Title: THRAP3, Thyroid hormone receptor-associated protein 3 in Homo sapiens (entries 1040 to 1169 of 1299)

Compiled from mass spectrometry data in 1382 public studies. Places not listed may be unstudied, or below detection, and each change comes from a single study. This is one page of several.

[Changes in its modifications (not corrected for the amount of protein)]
  S240 phosphorylation (Q9Y2W1): human retinal pigment epithelial cells; USP7 inhibitor (4 h) vs untreated: 1.8x higher (n=2)
  S240 phosphorylation (Q9Y2W1): human retinal pigment epithelial cells; okadaic acid vs untreated: 4x higher (n=3)
  S243 phosphorylation (Q9Y2W1): human NCI-H358 lung cancer cells; MRTX1257 (24 h) vs DMSO: 1.3x higher (n=4)
  S243 phosphorylation (Q9Y2W1): human OVCAR5 ovarian cancer cells; cisplatin for 24 h vs untreated, V5 control cells: 1.5x lower (n=4)
  S243 phosphorylation (Q9Y2W1): human OVCAR5 ovarian cancer cells; cisplatin for 24 h vs untreated, V5-CT45 cells: 2.1x lower (n=4)
  S243 phosphorylation (Q9Y2W1): differentiated human SGBS adipocytes at day 12; 2 µM rosiglitazone vs solvent control: quantified only in rosiglitazone (n=4)
  S243 phosphorylation (Q9Y2W1): differentiated human SGBS adipocytes at day 12 vs human SGBS preadipocytes; differentiated adipocytes (solvent) vs preadipocytes: quantified only in preadipocytes (n=4)
  S248 phosphorylation (Q9Y2W1): human 59M ovarian cancer cells; CT45 siRNA vs control siRNA, carboplatin: 2.5x lower (n=4)
  S248 phosphorylation (Q9Y2W1): human cardiac myocytes (HCM) in culture; 10% serum (10 min) vs untreated: 1.9x higher (n=4)
  S248 phosphorylation (Q9Y2W1): human NCI-H358 lung cancer cells; MRTX1257 (24 h) vs DMSO: 1.3x higher (n=4)
  S248 phosphorylation (Q9Y2W1): human iPSC-derived alveolar epithelial type 2 cells carrying doxycycline-inducible KRAS G12D; doxycycline-induced KRAS G12D vs vehicle: 1.4x higher (n=4)
  S248 phosphorylation (Q9Y2W1): human pancreatic islets from an organ donor; GLP-1 (100 nM) vs buffer with 10 mM glucose: 5x lower (n=4)
  S248 phosphorylation (Q9Y2W1): human retinal pigment epithelial cells; USP7 inhibitor (2 h) vs untreated: 1.3x lower (n=3)
  S248 phosphorylation (Q9Y2W1): human retinal pigment epithelial cells; USP7 inhibitor (4 h) vs untreated: 1.5x lower (n=2)
  S248 phosphorylation (Q9Y2W1): differentiated human SGBS adipocytes at day 12; 2 µM rosiglitazone vs solvent control: 1.7x lower (n=4)
  S248 phosphorylation (Q9Y2W1): human skin-derived mast cells cultured from skin; SCF (30 min) vs untreated: 2x lower (n=3)
  S248 phosphorylation (Q9Y2W1): human skin-derived mast cells cultured from foreskin tissue; SCF (30 min) vs untreated: 2x lower (n=3)
  S248 phosphorylation (Q9Y2W1): human SW-480 colorectal adenocarcinoma cells; LB-100 (4 µM, 12 h) vs untreated: 1.5x lower (n=4)
  S253 phosphorylation (Q9Y2W1): human 5637 bladder cancer cells; hypoxia and glucose deprivation vs normoxia and glucose-replete: 1.7x lower (n=3)
  S253 phosphorylation (Q9Y2W1): human BL-2 Burkitt lymphoma cells; 30 min anti-IgM stimulation vs unstimulated, both with DMSO solvent: 1.6x higher (n=2)
  S253 phosphorylation (Q9Y2W1): human cardiac myocytes (HCM) in culture; 10% serum (10 min) vs untreated: 1.9x higher (n=4)
  S253 phosphorylation (Q9Y2W1): human NCI-H358 lung cancer cells; MRTX1257 (24 h) vs DMSO: 1.3x lower (n=4)
  S253 phosphorylation (Q9Y2W1): human HCT116 cells; Salmonella infection (30 min) vs uninfected: 1.5x higher (n=3)
  S253 phosphorylation (Q9Y2W1): human HCT116 cells; Salmonella infection for 2 h vs 30 min: 1.8x lower (n=3)
  S253 phosphorylation (Q9Y2W1): human MCF-7 breast cancer cells; FGF4 (1 h) vs untreated: 2x higher (n=3)
  S253 phosphorylation (Q9Y2W1): human MIA PaCa-2 pancreatic cancer cells; MRTX1257 (24 h) vs DMSO: 1.8x lower (n=4)
  S253 phosphorylation (Q9Y2W1): human OVCAR5 ovarian cancer cells; cisplatin for 24 h vs untreated, V5-CT45 cells: 1.7x lower (n=4)
  S253 phosphorylation (Q9Y2W1): human pancreatic islets from an organ donor; GLP-1 (100 nM) vs buffer with 10 mM glucose: 1.9x higher (n=4)
  S253 phosphorylation (Q9Y2W1): human retinal pigment epithelial cells; USP7 inhibitor (4 h) vs untreated: 1.3x lower (n=2)
  S253 phosphorylation (Q9Y2W1): human RPE1 epithelial cells; DYRK1B-SFB overexpression (doxycycline, 36 h) vs DYRK1B control line: 1.4x higher (n=2)
  S253 phosphorylation (Q9Y2W1): human RPE-1 retinal pigment epithelial cells; kinase-dead DYRK1A(K188R)-SFB vs wild-type DYRK1A-SFB overexpression: 1.3x lower (n=4)
  S253 phosphorylation (Q9Y2W1): differentiated human SGBS adipocytes at day 12; 2 µM rosiglitazone vs solvent control: 1.7x higher (n=4)
  S253 phosphorylation (Q9Y2W1): human skin-derived mast cells cultured from skin; SCF (30 min) vs untreated: 3.6x higher (n=3)
  S253 phosphorylation (Q9Y2W1): human skin-derived mast cells cultured from skin; SCF (8 min) vs untreated: 3x higher (n=3)
  S253 phosphorylation (Q9Y2W1): human skin-derived mast cells cultured from foreskin tissue; SCF (30 min) vs untreated: 3.6x higher (n=3)
  S253 phosphorylation (Q9Y2W1): human pluripotent stem cells differentiating into cerebral organoids; 8 days vs 0 min of differentiation: 1.4x lower (n=4)
  S257 phosphorylation (Q9Y2W1): human iPSC-derived alveolar epithelial type 2 cells carrying doxycycline-inducible KRAS G12D; doxycycline-induced KRAS G12D vs vehicle: 1.5x higher (n=4)
  S264 phosphorylation (Q9Y2W1): human PANC-1 pancreatic carcinoma cells; vvDD-IL2 vaccinia virus infection vs mock: 1.3x lower (n=4)
  S264 phosphorylation (Q9Y2W1): human SW-480 colorectal adenocarcinoma cells; LB-100 (4 µM, 12 h) vs untreated: 1.8x lower (n=4)
  S264 phosphorylation (Q9Y2W1): human SW837 colorectal cancer cells; MRTX1257 (72 h) vs DMSO: 1.5x higher (n=4)
  S268 phosphorylation (Q9Y2W1): human PANC-1 pancreatic carcinoma cells; vvDD-IL2 vaccinia virus infection vs mock: 1.5x lower (n=4)
  S274 phosphorylation (Q9Y2W1): human SU-DHL-4 cells; additional 10% serum (10 min) vs untreated: 2.7x higher (n=4)
  S306 phosphorylation (Q9Y2W1): human DLD-1 cells; 10% serum (10 min) vs untreated: 230x lower (n=4)
  S310 phosphorylation (Q9Y2W1): human 59M ovarian cancer cells; CT45 siRNA vs control siRNA, carboplatin: 4.8x higher (n=4)
  S310 phosphorylation (Q9Y2W1): human cardiac myocytes (HCM) in culture; 10% serum (10 min) vs untreated: 1.5x lower (n=4)
  S310 phosphorylation (Q9Y2W1): human OVCAR5 ovarian cancer cells; cisplatin for 24 h vs untreated, V5 control cells: 4.4x higher (n=4)
  S315 phosphorylation (Q9Y2W1): human 59M ovarian cancer cells; CT45 siRNA vs control siRNA, carboplatin: 2.4x higher (n=4)
  S315 phosphorylation (Q9Y2W1): human Jurkat T cells; activation for 6 h vs unstimulated: 1.7x lower (n=3)
  S315 phosphorylation (Q9Y2W1): differentiated human SGBS adipocytes at day 12; 2 µM rosiglitazone vs solvent control: 5.7x higher (n=4)
  S315 phosphorylation (Q9Y2W1): differentiated human SGBS adipocytes at day 12 vs human SGBS preadipocytes; differentiated adipocytes (solvent) vs preadipocytes: 6.8x lower (n=4)
  S315 phosphorylation (Q9Y2W1): human U251 glioblastoma cells; 10 µM L41 (72 h) vs untreated: 1.8x lower (n=4)
  S315 phosphorylation (Q9Y2W1): human U251 glioblastoma cells; 10 µM ALGERNON (72 h) vs untreated: 1.9x lower (n=4)
  S320 phosphorylation (Q9Y2W1): human 59M ovarian cancer cells; CT45 siRNA vs control siRNA, carboplatin: 2.2x higher (n=4)
  S320 phosphorylation (Q9Y2W1): human BL-2 Burkitt lymphoma cells; 30 min anti-IgM stimulation vs unstimulated, both with DMSO solvent: 1.4x lower (n=2)
  S320 phosphorylation (Q9Y2W1): human NCI-H358 lung cancer cells; MRTX1257 (24 h) vs DMSO: 1.5x higher (n=4)
  S320 phosphorylation (Q9Y2W1): human Jurkat T cells; activation for 6 h vs unstimulated: 2.4x lower (n=3)
  S320 phosphorylation (Q9Y2W1): human MIA PaCa-2 pancreatic cancer cells; MRTX1257 (24 h) vs DMSO: 1.3x higher (n=4)
  S320 phosphorylation (Q9Y2W1): human retinal pigment epithelial cells; USP7 inhibitor (2 h) vs untreated: 1.6x lower (n=3)
  S320 phosphorylation (Q9Y2W1): human retinal pigment epithelial cells; USP7 inhibitor (4 h) vs untreated: 1.9x lower (n=2)
  S320 phosphorylation (Q9Y2W1): human retinal pigment epithelial cells; okadaic acid vs untreated: 1.8x lower (n=3)
  S320 phosphorylation (Q9Y2W1): differentiated human SGBS adipocytes at day 12; 2 µM rosiglitazone vs solvent control: 3.3x higher (n=4)
  S320 phosphorylation (Q9Y2W1): differentiated human SGBS adipocytes at day 12 vs human SGBS preadipocytes; differentiated adipocytes (solvent) vs preadipocytes: 2.9x lower (n=4)
  S320 phosphorylation (Q9Y2W1): human pluripotent stem cells differentiating into cerebral organoids; 4 days vs 0 min of differentiation: 1.4x higher (n=4)
  S320 phosphorylation (Q9Y2W1): human SW837 colorectal cancer cells; MRTX1257 (24 h) vs DMSO: 1.4x higher (n=4)
  S320 phosphorylation (Q9Y2W1): human SW837 colorectal cancer cells; MRTX1257 (72 h) vs DMSO: 1.7x higher (n=4)
  S326 phosphorylation (Q9Y2W1): human SW837 colorectal cancer cells; MRTX1257 (24 h) vs DMSO: 1.4x higher (n=4)
  S339 phosphorylation (Q9Y2W1): human BL-2 Burkitt lymphoma cells; 30 min anti-IgM stimulation vs unstimulated, both with DMSO solvent: 1.3x lower (n=2)
  S377 phosphorylation (Q9Y2W1): human BL-2 Burkitt lymphoma cells; 30 min anti-IgM stimulation vs unstimulated, both with DMSO solvent: 2x higher (n=2)
  S377 phosphorylation (Q9Y2W1): human cardiac myocytes (HCM) in culture; 10% serum (10 min) vs untreated: 8.1x higher (n=4)
  S377 phosphorylation (Q9Y2W1): human HaCaT cells; 10% serum (10 min) vs untreated: 2.6x higher (n=4)
  S377 phosphorylation (Q9Y2W1): human Jurkat T cells; activation for 15 min vs unstimulated: 2.3x higher (n=3)
  S377 phosphorylation (Q9Y2W1): human Jurkat T cells; activation for 18 h vs unstimulated: 1.8x higher (n=3)
  S377 phosphorylation (Q9Y2W1): human MIA PaCa-2 pancreatic cancer cells; MRTX1257 (24 h) vs DMSO: 2.6x higher (n=4)
  S377 phosphorylation (Q9Y2W1): human ML-1 cells; 10% serum (10 min) vs untreated: 2.1x higher (n=4)
  S377 phosphorylation (Q9Y2W1): human PANC-1 pancreatic carcinoma cells; vvDD-IL2 vaccinia virus infection vs mock: 1.5x higher (n=4)
  S377 phosphorylation (Q9Y2W1): human retinal pigment epithelial cells; USP7 inhibitor (2 h) vs untreated: 1.7x higher (n=3)
  S377 phosphorylation (Q9Y2W1): human retinal pigment epithelial cells; USP7 inhibitor (4 h) vs untreated: 2.4x higher (n=2)
  S377 phosphorylation (Q9Y2W1): human retinal pigment epithelial cells; okadaic acid vs untreated: 1.5x higher (n=3)
  S377 phosphorylation (Q9Y2W1): human skin-derived mast cells cultured from skin; SCF (8 min) vs untreated: 2.6x higher (n=3)
  S379 phosphorylation (Q9Y2W1): human foreskin fibroblast HFF-1 cells; monkeypox virus infection (24 h) vs mock: 2.6x higher (n=5)
  S379 phosphorylation (Q9Y2W1): human OVCAR5 ovarian cancer cells; cisplatin for 24 h vs untreated, V5 control cells: 1.5x lower (n=4)
  S379 phosphorylation (Q9Y2W1): human OVCAR5 ovarian cancer cells; cisplatin for 24 h vs untreated, V5-CT45 cells: 1.6x lower (n=4)
  S379 phosphorylation (Q9Y2W1): human PANC-1 pancreatic carcinoma cells; vvDD-IL2 vaccinia virus infection vs mock: 1.7x higher (n=4)
  S379 phosphorylation (Q9Y2W1): human RPE-1 retinal pigment epithelial cells; DYRK1A(WT)-SFB overexpression vs parental: 1.4x lower (n=4)
  S379 phosphorylation (Q9Y2W1): differentiated human SGBS adipocytes at day 12; 2 µM rosiglitazone vs solvent control: 1.9x higher (n=4)
  S379 phosphorylation (Q9Y2W1): human SW-480 colorectal adenocarcinoma cells; LB-100 (4 µM, 12 h) vs untreated: 1.5x lower (n=4)
  S379 phosphorylation (Q9Y2W1): human T24 bladder cancer cells; hypoxia and glucose deprivation vs normoxia and glucose-replete: 1.9x higher (n=3)
  S406 phosphorylation (Q9Y2W1): human retinal pigment epithelial cells; USP7 inhibitor (4 h) vs untreated: 1.8x lower (n=2)
  S406 phosphorylation (Q9Y2W1): human SW837 colorectal cancer cells; MRTX1257 (24 h) vs DMSO: 1.6x higher (n=4)
  S406 phosphorylation (Q9Y2W1): human SW837 colorectal cancer cells; MRTX1257 (72 h) vs DMSO: 3.6x higher (n=4)
  S406 and/or S408 phosphorylation (Q9Y2W1): human U251 glioblastoma cells; 10 µM L41 (72 h) vs untreated: 1.6x lower (n=4)
  S408 phosphorylation (Q9Y2W1): human MIA PaCa-2 pancreatic cancer cells; MRTX1257 (24 h) vs DMSO: 2.7x higher (n=4)
  S408 phosphorylation (Q9Y2W1): human retinal pigment epithelial cells; okadaic acid vs untreated: 1.5x lower (n=3)
  S408 phosphorylation (Q9Y2W1): CMAS knockout THP-1 macrophages stimulated with LPS; lipid-tethered Siglec-9 glycopolypeptide vs vehicle, both with LPS for 5 min: 1.4x lower (n=3)
  S444 phosphorylation (Q9Y2W1): human BL-2 Burkitt lymphoma cells; 30 min anti-IgM stimulation vs unstimulated, both with DMSO solvent: 3.6x higher (n=2)
  S444 phosphorylation (Q9Y2W1): human HaCaT cells; 10% serum (10 min) vs untreated: 6.2x higher (n=4)
  S444 phosphorylation (Q9Y2W1): human MCF7 breast cancer cells; EGF 5 nM (10 min) vs unstimulated in LTED cells: 31x higher (n=3)
  S444 phosphorylation (Q9Y2W1): human MCF7 breast cancer cells; EGF 5 nM (10 min) vs unstimulated in TAMR cells: 8.5x higher (n=3)
  S444 phosphorylation (Q9Y2W1): human PANC-1 pancreatic carcinoma cells; vvDD-IL2 vaccinia virus infection vs mock: 1.9x higher (n=4)
  S444 phosphorylation (Q9Y2W1): human retinal pigment epithelial cells; USP7 inhibitor (4 h) vs untreated: 1.4x higher (n=2)
  S444 phosphorylation (Q9Y2W1): human retinal pigment epithelial cells; okadaic acid vs untreated: 4.7x higher (n=3)
  S444 phosphorylation (Q9Y2W1): human skin-derived mast cells cultured from skin; SCF (8 min) vs untreated: quantified only in SCF 8 min (n=3)
  S444 phosphorylation (Q9Y2W1): human SU-DHL-4 cells; additional 10% serum (10 min) vs untreated: 3.7x higher (n=4)
  S444 phosphorylation (Q9Y2W1): human SW-480 colorectal adenocarcinoma cells; LB-100 (4 µM, 12 h) vs untreated: 2.1x higher (n=4)
  S46 phosphorylation (Q9Y2W1): human 5637 bladder cancer cells; hypoxia and glucose deprivation vs normoxia and glucose-replete: 1.7x higher (n=3)
  S46 phosphorylation (Q9Y2W1): human PANC-1 pancreatic carcinoma cells; vvDD-IL2 vaccinia virus infection vs mock: 1.4x higher (n=4)
  S468 phosphorylation (Q9Y2W1): mononuclear cells from acute myeloid leukemia patient blood, snap-frozen; overnight delay vs direct processing, both snap-frozen: 5.4x higher (n=2)
  S49 and/or S51 phosphorylation (Q9Y2W1): human retinal pigment epithelial cells; okadaic acid vs untreated: 1.5x lower (n=3)
  S508 phosphorylation (Q9Y2W1): human PANC-1 pancreatic carcinoma cells; vvDD-IL2 vaccinia virus infection vs mock: 1.6x lower (n=4)
  S51 phosphorylation (Q9Y2W1): human 59M ovarian cancer cells; CT45 siRNA vs control siRNA, untreated: 2.2x higher (n=4)
  S51 phosphorylation (Q9Y2W1): human PANC-1 pancreatic carcinoma cells; vvDD-IL2 vaccinia virus infection vs mock: 1.5x higher (n=4)
  S53 phosphorylation (Q9Y2W1): human 59M ovarian cancer cells; CT45 siRNA vs control siRNA, untreated: 2.1x higher (n=4)
  S53 phosphorylation (Q9Y2W1): human NCI-H358 lung cancer cells; MRTX1257 (24 h) vs DMSO: 1.4x higher (n=4)
  S53 phosphorylation (Q9Y2W1): human OVCAR5 ovarian cancer cells; cisplatin for 24 h vs untreated, V5-CT45 cells: 2.9x higher (n=4)
  S53 phosphorylation (Q9Y2W1): human PANC-1 pancreatic carcinoma cells; vvDD-IL2 vaccinia virus infection vs mock: 1.4x higher (n=4)
  S53 phosphorylation (Q9Y2W1): human retinal pigment epithelial cells; okadaic acid vs untreated: 1.3x lower (n=3)
  S53 phosphorylation (Q9Y2W1): human RPE1 epithelial cells; DYRK1B-SFB overexpression (doxycycline, 36 h) vs DYRK1B control line: 1.4x lower (n=2)
  S534 phosphorylation (Q9Y2W1): human iPSC-derived alveolar epithelial type 2 cells carrying doxycycline-inducible KRAS G12D; doxycycline-induced KRAS G12D vs vehicle: 1.3x lower (n=4)
  S535 phosphorylation (Q9Y2W1): human 59M ovarian cancer cells; CT45 siRNA vs control siRNA, carboplatin: 16x lower (n=4)
  S535 phosphorylation (Q9Y2W1): human OVCAR5 ovarian cancer cells; cisplatin for 24 h vs untreated, V5-CT45 cells: 1.8x lower (n=4)
  S535 phosphorylation (Q9Y2W1): human retinal pigment epithelial cells; okadaic acid vs untreated: 1.4x lower (n=3)
  S535 phosphorylation (Q9Y2W1): human SW837 colorectal cancer cells; MRTX1257 (24 h) vs DMSO: 1.4x higher (n=4)
  S535 phosphorylation (Q9Y2W1): human SW837 colorectal cancer cells; MRTX1257 (72 h) vs DMSO: 1.4x higher (n=4)
  S542 phosphorylation (Q9Y2W1): human PANC-1 pancreatic carcinoma cells; vvDD-IL2 vaccinia virus infection vs mock: 1.9x higher (n=4)
  S544 phosphorylation (Q9Y2W1): human PANC-1 pancreatic carcinoma cells; vvDD-IL2 vaccinia virus infection vs mock: 1.8x higher (n=4)
  S55 phosphorylation (Q9Y2W1): human 59M ovarian cancer cells; CT45 siRNA vs control siRNA, untreated: 2.1x higher (n=4)
  S55 phosphorylation (Q9Y2W1): human NCI-H358 lung cancer cells; MRTX1257 (24 h) vs DMSO: 1.5x higher (n=4)
  S55 phosphorylation (Q9Y2W1): human MIA PaCa-2 pancreatic cancer cells; MRTX1257 (24 h) vs DMSO: 1.4x higher (n=4)
  S55 phosphorylation (Q9Y2W1): human OVCAR5 ovarian cancer cells; cisplatin for 24 h vs untreated, V5-CT45 cells: 2.5x lower (n=4)
  S55 phosphorylation (Q9Y2W1): human PANC-1 pancreatic carcinoma cells; vvDD-IL2 vaccinia virus infection vs mock: 1.5x higher (n=4)